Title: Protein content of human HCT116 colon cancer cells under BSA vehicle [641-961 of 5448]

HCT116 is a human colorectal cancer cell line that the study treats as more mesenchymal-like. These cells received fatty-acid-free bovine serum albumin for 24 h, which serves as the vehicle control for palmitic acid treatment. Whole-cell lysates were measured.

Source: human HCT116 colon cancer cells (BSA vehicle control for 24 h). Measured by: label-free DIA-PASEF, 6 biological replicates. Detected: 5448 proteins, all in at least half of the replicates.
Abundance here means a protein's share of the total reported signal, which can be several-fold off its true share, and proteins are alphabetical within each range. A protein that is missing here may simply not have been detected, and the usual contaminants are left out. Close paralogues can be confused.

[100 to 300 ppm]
gene	protein id	protein
AARS1	P49588	Alanine--tRNA ligase, cytoplasmic
ABCF2	Q9UG63	ATP-binding cassette sub-family F member 2
ABHD10	Q9NUJ1	Palmitoyl-protein thioesterase ABHD10, mitochondrial
ABHD11	Q8NFV4	sn-1-specific diacylglycerol lipase ABHD11
ACAT1	P24752	Acetyl-CoA acetyltransferase, mitochondrial
ACIN1	Q9UKV3	Apoptotic chromatin condensation inducer in the nucleus
ACO1	P21399	Cytoplasmic aconitate hydratase
ACTN1	P12814	Alpha-actinin-1
ACTR3	P61158	Actin-related protein 3
ADH5	P11766	Alcohol dehydrogenase class-3
ADI1	Q9BV57	Acireductone dioxygenase
ADSS2	P30520	Adenylosuccinate synthetase isozyme 2
AK2	P54819	Adenylate kinase 2, mitochondrial
ALDH9A1	P49189	4-trimethylaminobutyraldehyde dehydrogenase
ANXA4	P09525	Annexin A4
ANXA6	P08133	Annexin A6
ANXA7	P20073	Annexin A7
AP1B1	Q10567	AP-1 complex subunit beta-1
AP2M1	Q96CW1	AP-2 complex subunit mu
AP2S1	P53680	AP-2 complex subunit sigma
APMAP	Q9HDC9	Adipocyte plasma membrane-associated protein
ARCN1	P48444	Coatomer subunit delta
ARFGAP2	Q8N6H7	ADP-ribosylation factor GTPase-activating protein 2
ARL1	P40616	ADP-ribosylation factor-like protein 1
ARL3	P36405	ADP-ribosylation factor-like protein 3
ARPC1B	O15143	Actin-related protein 2/3 complex subunit 1B
ARPC2	O15144	Actin-related protein 2/3 complex subunit 2
ARPC3	O15145	Actin-related protein 2/3 complex subunit 3
ATP1B1	P05026	Sodium/potassium-transporting ATPase subunit beta-1
ATP2A2	P16615	Sarcoplasmic/endoplasmic reticulum calcium ATPase 2
ATP5MF	P56134	ATP synthase F(0) complex subunit f, mitochondrial
ATP5MJ	P56378	ATP synthase F(0) complex subunit j, mitochondrial
ATP5MK	Q96IX5	ATP synthase F(0) complex subunit k, mitochondrial
ATP6V1C1	P21283	V-type proton ATPase subunit C 1
BAG6	P46379	Large proline-rich protein BAG6
BCAP31	P51572	B-cell receptor-associated protein 31
BCCIP	Q9P287	BRCA2 and CDKN1A-interacting protein
BLMH	Q13867	Bleomycin hydrolase
BRIX1	Q8TDN6	Ribosome biogenesis protein BRX1 homolog
BTF3	P20290	Transcription factor BTF3
C11orf98	E9PRG8	Uncharacterized protein C11orf98
CA2	P00918	Carbonic anhydrase 2
CAD	P27708	Multifunctional protein CAD
CALU	O43852	Calumenin
CARM1	Q86X55	Histone-arginine methyltransferase CARM1
CARS1	P49589	Cysteine--tRNA ligase, cytoplasmic
CAT	P04040	Catalase
CBX3	Q13185	Chromobox protein homolog 3
CCAR2	Q8N163	Cell cycle and apoptosis regulator protein 2
CCDC124	Q96CT7	Coiled-coil domain-containing protein 124
CDCP1	Q9H5V8	CUB domain-containing protein 1
CIRBP	Q14011	Cold-inducible RNA-binding protein
CKAP4	Q07065	Cytoskeleton-associated protein 4
CKMT1A	P12532	Creatine kinase U-type, mitochondrial
CLINT1	Q14677	Clathrin interactor 1
CLUH	O75153	Clustered mitochondria protein homolog
CMPK1	P30085	UMP-CMP kinase
COPB1	P53618	Coatomer subunit beta
COPB2	P35606	Coatomer subunit beta'
COPS8	Q99627	COP9 signalosome complex subunit 8
CORO1B	Q9BR76	Coronin-1B
CRABP2	P29373	Cellular retinoic acid-binding protein 2
CSDE1	O75534	Cold shock domain-containing protein E1
CSNK2A1	P68400	Casein kinase II subunit alpha
CSNK2B	P67870	Casein kinase II subunit beta
CTSD	P07339	Cathepsin D
DBN1	Q16643	Drebrin
DCBLD2	Q96PD2	Discoidin, CUB and LCCL domain-containing protein 2
DCTPP1	Q9H773	dCTP pyrophosphatase 1
DDX18	Q9NVP1	ATP-dependent RNA helicase DDX18
DDX19A	Q9NUU7	ATP-dependent RNA helicase DDX19A
DDX46	Q7L014	Probable ATP-dependent RNA helicase DDX46
DDX47	Q9H0S4	Probable ATP-dependent RNA helicase DDX47
DECR1	Q16698	2,4-dienoyl-CoA reductase [(3E)-enoyl-CoA-producing], mitochondrial
DHX30	Q7L2E3	ATP-dependent RNA helicase DHX30
DLD	P09622	Dihydrolipoyl dehydrogenase, mitochondrial
DNMT1	P26358	DNA (cytosine-5)-methyltransferase 1
DPM1	O60762	Dolichol-phosphate mannosyltransferase subunit 1
DSP	P15924	Desmoplakin
DTYMK	P23919	Thymidylate kinase
ECHDC1	Q9NTX5	Ethylmalonyl-CoA decarboxylase
ECI1	P42126	Enoyl-CoA delta isomerase 1, mitochondrial
EIF1AY/EIF1AX	O14602	Eukaryotic translation initiation factor 1A, Y-chromosomal
EIF3G	O75821	Eukaryotic translation initiation factor 3 subunit G
EIF3M	Q7L2H7	Eukaryotic translation initiation factor 3 subunit M
EIF4H	Q15056	Eukaryotic translation initiation factor 4H
EIF5B	O60841	Eukaryotic translation initiation factor 5B
ELL	P55199	RNA polymerase II elongation factor ELL
ELOB	Q15370	Elongin-B
EMG1	Q92979	Ribosomal RNA small subunit methyltransferase NEP1
EML2	O95834	Echinoderm microtubule-associated protein-like 2
EPB41	P11171	Protein 4.1
EWSR1	Q01844	RNA-binding protein EWS
EZH2	Q15910	Histone-lysine N-methyltransferase EZH2
FABP5	Q01469	Fatty acid-binding protein 5
FDPS	P14324	Farnesyl pyrophosphate synthase
FH	P07954	Fumarate hydratase, mitochondrial
FUBP1	Q96AE4	Far upstream element-binding protein 1
FXR1	P51114	RNA-binding protein FXR1
GAR1	Q9NY12	H/ACA ribonucleoprotein complex subunit 1
GCN1	Q92616	Stalled ribosome sensor GCN1
GFPT1	Q06210	Glutamine--fructose-6-phosphate aminotransferase [isomerizing] 1
GLRX3	O76003	Glutaredoxin-3
GLUD1	P00367	Glutamate dehydrogenase 1, mitochondrial
GNAI2	P04899	Guanine nucleotide-binding protein G(i) subunit alpha-2
GNAI3	P08754	Guanine nucleotide-binding protein G(i) subunit alpha-3
GNL3	Q9BVP2	Guanine nucleotide-binding protein-like 3
GPX1	P07203	Glutathione peroxidase 1
GSPT1	P15170	Eukaryotic peptide chain release factor GTP-binding subunit ERF3A
GSS	P48637	Glutathione synthetase
GTPBP4	Q9BZE4	GTP-binding protein 4
HADHA	P40939	Trifunctional enzyme subunit alpha, mitochondrial
HADHB	P55084	Trifunctional enzyme subunit beta, mitochondrial
HAT1	O14929	Histone acetyltransferase type B catalytic subunit
HECTD1	Q9ULT8	E3 ubiquitin-protein ligase HECTD1
HLA-A	P04439	HLA class I histocompatibility antigen, A alpha chain
HMGCS1	Q01581	Hydroxymethylglutaryl-CoA synthase, cytoplasmic
HPRT1	P00492	Hypoxanthine-guanine phosphoribosyltransferase
HTATIP2	Q9BUP3	Protein HTATIP2
IARS2	Q9NSE4	Isoleucine--tRNA ligase, mitochondrial
IDE	P14735	Insulin-degrading enzyme
IGBP1	P78318	Immunoglobulin-binding protein 1
IGF2BP2	Q9Y6M1	Insulin-like growth factor 2 mRNA-binding protein 2
IMMT	Q16891	MICOS complex subunit MIC60
IMPA1	P29218	Inositol monophosphatase 1
INTS11	Q5TA45	Integrator complex subunit 11
IPO7	O95373	Importin-7
ITGA3	P26006	Integrin alpha-3
KIF2C	Q99661	Kinesin-like protein KIF2C
KIF5B	P33176	Kinesin-1 heavy chain
KPNA3	O00505	Importin subunit alpha-4
LARS1	Q9P2J5	Leucine--tRNA ligase, cytoplasmic
LASP1	Q14847	LIM and SH3 domain protein 1
LGALS1	P09382	Galectin-1
LRRC47	Q8N1G4	Leucine-rich repeat-containing protein 47
LRRFIP1	Q32MZ4	Leucine-rich repeat flightless-interacting protein 1
LSM4	Q9Y4Z0	U6 snRNA-associated Sm-like protein LSm4
LUC7L3	O95232	Luc7-like protein 3
LYPLA1	O75608	Acyl-protein thioesterase 1
MACROH2A1	O75367	Core histone macro-H2A.1
MAGOHB/MAGOH	Q96A72	Protein mago nashi homolog 2
MAPK1	P28482	Mitogen-activated protein kinase 1
MAPK13	O15264	Mitogen-activated protein kinase 13
MATR3	P43243	Matrin-3
MCM6	Q14566	DNA replication licensing factor MCM6
MOB1B/MOB1A	Q7L9L4	MOB kinase activator 1B
MRPL12	P52815	Large ribosomal subunit protein bL12m
MRPL22	Q9NWU5	Large ribosomal subunit protein uL22m
MRPL4	Q9BYD3	Large ribosomal subunit protein uL4m
MRPS15	P82914	Small ribosomal subunit protein uS15m
MRTO4	Q9UKD2	mRNA turnover protein 4 homolog
MTAP	Q13126	S-methyl-5'-thioadenosine phosphorylase
MTCH2	Q9Y6C9	Mitochondrial carrier homolog 2
MTDH	Q86UE4	Protein LYRIC
MTHFD1L	Q6UB35	Monofunctional C1-tetrahydrofolate synthase, mitochondrial
MTHFD2	P13995	Bifunctional methylenetetrahydrofolate dehydrogenase/cyclohydrolase, mitochondrial
MTPN	P58546	Myotrophin
MYH10	P35580	Myosin-10
MYO1B	O43795	Unconventional myosin-Ib
MYOF	Q9NZM1	Myoferlin
NAA50	Q9GZZ1	N-alpha-acetyltransferase 50
NAMPT	P43490	Nicotinamide phosphoribosyltransferase
NAPRT	Q6XQN6	Nicotinate phosphoribosyltransferase
NARS1	O43776	Asparagine--tRNA ligase, cytoplasmic
NAT10	Q9H0A0	RNA cytidine acetyltransferase
NCBP3	Q53F19	Nuclear cap-binding protein subunit 3
NDUFA4	O00483	Cytochrome c oxidase subunit NDUFA4
NDUFS3	O75489	NADH dehydrogenase [ubiquinone] iron-sulfur protein 3, mitochondrial
NHERF1	O14745	Na(+)/H(+) exchange regulatory cofactor NHE-RF1
NLN	Q9BYT8	Neurolysin, mitochondrial
NMT1	P30419	Glycylpeptide N-tetradecanoyltransferase 1
NOLC1	Q14978	Nucleolar and coiled-body phosphoprotein 1
NOM1	Q5C9Z4	Nucleolar MIF4G domain-containing protein 1
NOP2	P46087	28S rRNA (cytosine(4447)-C(5))-methyltransferase
NOP56	O00567	Nucleolar protein 56
NOP58	Q9Y2X3	Nucleolar protein 58
NSUN5	Q96P11	28S rRNA (cytosine-C(5))-methyltransferase
NUDT21	O43809	Cleavage and polyadenylation specificity factor subunit 5
NUDT5	Q9UKK9	ADP-sugar pyrophosphatase
NUP210	Q8TEM1	Nuclear pore membrane glycoprotein 210
NUP93	Q8N1F7	Nuclear pore complex protein Nup93
NXN	Q6DKJ4	Nucleoredoxin
OGT	O15294	UDP-N-acetylglucosamine--peptide N-acetylglucosaminyltransferase 110 kDa subunit
PACSIN3	Q9UKS6	Protein kinase C and casein kinase substrate in neurons protein 3
PAFAH1B1	P43034	Platelet-activating factor acetylhydrolase IB subunit beta
PAIP1	Q9H074	Polyadenylate-binding protein-interacting protein 1
PAK2	Q13177	Serine/threonine-protein kinase PAK 2
PAPSS1	O43252	Bifunctional 3'-phosphoadenosine 5'-phosphosulfate synthase 1
PARK7	Q99497	Parkinson disease protein 7
PAXBP1	Q9Y5B6	PAX3- and PAX7-binding protein 1
PBK	Q96KB5	Lymphokine-activated killer T-cell-originated protein kinase
PDAP1	Q13442	28 kDa heat- and acid-stable phosphoprotein
PDCD6	O75340	Programmed cell death protein 6
PES1	O00541	Pescadillo homolog
PFKL	P17858	ATP-dependent 6-phosphofructokinase, liver type
PFKM	P08237	ATP-dependent 6-phosphofructokinase, muscle type
PGAM5	Q96HS1	Serine/threonine-protein phosphatase PGAM5, mitochondrial
PGLS	O95336	6-phosphogluconolactonase
PGRMC1	O00264	Membrane-associated progesterone receptor component 1
PHLDA2	Q53GA4	Pleckstrin homology-like domain family A member 2
PITPNB	P48739	Phosphatidylinositol transfer protein beta isoform
PLOD3	O60568	Multifunctional procollagen lysine hydroxylase and glycosyltransferase LH3
PLS1	Q14651	Plastin-1
PLS3	P13797	Plastin-3
PNP	P00491	Purine nucleoside phosphorylase
POLD1	P28340	DNA polymerase delta catalytic subunit
POLE3	Q9NRF9	DNA polymerase epsilon subunit 3
PPME1	Q9Y570	Protein phosphatase methylesterase 1
PPP3CA	Q08209	Protein phosphatase 3 catalytic subunit alpha
PRDX5	P30044	Peroxiredoxin-5, mitochondrial
PRKACB	P22694	cAMP-dependent protein kinase catalytic subunit beta
PRKAR1A	P10644	cAMP-dependent protein kinase type I-alpha regulatory subunit
PRPF19	Q9UMS4	Pre-mRNA-processing factor 19
PRPF40A	O75400	Pre-mRNA-processing factor 40 homolog A
PRPS2	P11908	Ribose-phosphate pyrophosphokinase 2
PSMA2	P25787	Proteasome subunit alpha type-2
PSMB4	P28070	Proteasome subunit beta type-4
PSMB5	P28074	Proteasome subunit beta type-5
PSMC4	P43686	26S proteasome regulatory subunit 6B
PSMD14	O00487	26S proteasome non-ATPase regulatory subunit 14
PSMD4	P55036	26S proteasome non-ATPase regulatory subunit 4
PSMD5	Q16401	26S proteasome non-ATPase regulatory subunit 5
PSMD7	P51665	26S proteasome non-ATPase regulatory subunit 7
PTPA	Q15257	Serine/threonine-protein phosphatase 2A activator
RAB2A	P61019	Ras-related protein Rab-2A
RAB6A	P20340	Ras-related protein Rab-6A
RAB8A	P61006	Ras-related protein Rab-8A
RAD21	O60216	Double-strand-break repair protein rad21 homolog
RALB	P11234	Ras-related protein Ral-B
RALGAPB	Q86X10	Ral GTPase-activating protein subunit beta
RALY	Q9UKM9	RNA-binding protein Raly
RAP1A	P62834	Ras-related protein Rap-1A
RBBP5	Q15291	Retinoblastoma-binding protein 5
RBM39	Q14498	RNA-binding protein 39
RBM8A	Q9Y5S9	RNA-binding protein 8A
RCC1	P18754	Regulator of chromosome condensation
RCN1	Q15293	Reticulocalbin-1
RFC4	P35249	Replication factor C subunit 4
RFC5	P40937	Replication factor C subunit 5
RIC8A	Q9NPQ8	Chaperone Ric-8A
RPA1	P27694	Replication protein A 70 kDa DNA-binding subunit
RPIA	P49247	Ribose-5-phosphate isomerase
RPL18A	Q02543	Large ribosomal subunit protein eL20
RPL36A	P83881	Large ribosomal subunit protein eL42
RPS27L	Q71UM5	Ribosomal protein eS27-like
RRP12	Q5JTH9	RRP12-like protein
RTKN	Q9BST9	Rhotekin
SBDS	Q9Y3A5	Ribosome maturation protein SBDS
SCRIB	Q14160	Protein scribble homolog
SDHB	P21912	Succinate dehydrogenase [ubiquinone] iron-sulfur subunit, mitochondrial
SEC14L2	O76054	SEC14-like protein 2
SEC61B	P60468	Protein transport protein Sec61 subunit beta
SEPTIN2	Q15019	Septin-2
SEPTIN7	Q16181	Septin-7
SERPINB1	P30740	Leukocyte elastase inhibitor
SF3A1	Q15459	Splicing factor 3A subunit 1
SF3A3	Q12874	Splicing factor 3A subunit 3
SF3B1	O75533	Splicing factor 3B subunit 1
SF3B2	Q13435	Splicing factor 3B subunit 2
SFXN1	Q9H9B4	Sideroflexin-1
SGTA	O43765	Small glutamine-rich tetratricopeptide repeat-containing protein alpha
SLC25A10	Q9UBX3	Mitochondrial dicarboxylate carrier
SMC1A	Q14683	Structural maintenance of chromosomes protein 1A
SMCHD1	A6NHR9	Structural maintenance of chromosomes flexible hinge domain-containing protein 1
SNRPA1	P09661	U2 small nuclear ribonucleoprotein A'
SNRPE	P62304	Small nuclear ribonucleoprotein E
SNU13	P55769	NHP2-like protein 1
SNX2	O60749	Sorting nexin-2
SOD1	P00441	Superoxide dismutase [Cu-Zn]
SPR	P35270	Sepiapterin reductase
SRP14	P37108	Signal recognition particle 14 kDa protein
SRRM2	Q9UQ35	Serine/arginine repetitive matrix protein 2
STK39	Q9UEW8	STE20/SPS1-related proline-alanine-rich protein kinase
SURF4	O15260	Surfeit locus protein 4
TAGLN2	P37802	Transgelin-2
TARDBP	Q13148	TAR DNA-binding protein 43
TCOF1	Q13428	Treacle protein
TECR	Q9NZ01	Very-long-chain enoyl-CoA reductase
TFG	Q92734	Protein TFG
TIMM44	O43615	Mitochondrial import inner membrane translocase subunit TIM44
TLN1	Q9Y490	Talin-1
TMEM109	Q9BVC6	Voltage-gated monoatomic cation channel TMEM109
TMEM43	Q9BTV4	Transmembrane protein 43
TNPO1	Q92973	Transportin-1
TOMM20	Q15388	Mitochondrial import receptor subunit TOM20 homolog
TOMM40	O96008	Mitochondrial import receptor subunit TOM40 homolog
TPD52	P55327	Tumor protein D52
TPM4	P67936	Tropomyosin alpha-4 chain
TPT1	P13693	Translationally-controlled tumor protein
TRIM25	Q14258	E3 ubiquitin/ISG15 ligase TRIM25
TRIR	Q9BQ61	Telomerase RNA component interacting RNase
TSFM	P43897	Elongation factor Ts, mitochondrial
TTLL12	Q14166	Tubulin--tyrosine ligase-like protein 12
TUT4	Q5TAX3	Terminal uridylyltransferase 4
TXN	P10599	Thioredoxin
TXNDC12	O95881	Thioredoxin domain-containing protein 12
TXNDC5	Q8NBS9	Thioredoxin domain-containing protein 5
UBA3	Q8TBC4	NEDD8-activating enzyme E1 catalytic subunit
UBE2K	P61086	Ubiquitin-conjugating enzyme E2 K
UBE2M	P61081	NEDD8-conjugating enzyme Ubc12
UBE2V1	Q13404	Ubiquitin-conjugating enzyme E2 variant 1
UBQLN1	Q9UMX0	Ubiquilin-1
UCHL5	Q9Y5K5	Ubiquitin carboxyl-terminal hydrolase isozyme L5
UFD1	Q92890	Ubiquitin recognition factor in ER-associated degradation protein 1
UGGT1	Q9NYU2	UDP-glucose:glycoprotein glucosyltransferase 1
UMPS	P11172	Uridine 5'-monophosphate synthase
UQCR10	Q9UDW1	Cytochrome b-c1 complex subunit 9
UQCRC1	P31930	Cytochrome b-c1 complex subunit 1, mitochondrial
UQCRC2	P22695	Cytochrome b-c1 complex subunit 2, mitochondrial
VAMP2	P63027	Vesicle-associated membrane protein 2
VAPA	Q9P0L0	Vesicle-associated membrane protein-associated protein A
VMP1	Q96GC9	Vacuole membrane protein 1
VPS26A	O75436	Vacuolar protein sorting-associated protein 26A
VPS35	Q96QK1	Vacuolar protein sorting-associated protein 35
VWA8	A3KMH1	von Willebrand factor A domain-containing protein 8
WARS1	P23381	Tryptophan--tRNA ligase, cytoplasmic
XPO1	O14980	Exportin-1
XPO7	Q9UIA9	Exportin-7
ZC3HAV1	Q7Z2W4	Zinc finger CCCH-type antiviral protein 1
ZMPSTE24	O75844	CAAX prenyl protease 1 homolog
ZNF207	O43670	BUB3-interacting and GLEBS motif-containing protein ZNF207